# atp5d (ATP synthase F1 subunit delta) in Danio rerio

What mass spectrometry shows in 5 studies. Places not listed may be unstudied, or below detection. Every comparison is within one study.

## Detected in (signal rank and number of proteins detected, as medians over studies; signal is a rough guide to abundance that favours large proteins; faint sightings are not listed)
* endothelial cells — rank 160 of 2000 (1 study)
* ventricle — rank 300 of 5000 (1 study)
* atrium — rank 380 of 5300 (1 study)
* heart — rank 320 of 1200 (1 study)
* embryo — rank 3200 of 7700 (1 study)
* larval trunk — rank 3200 of 5700 (1 study)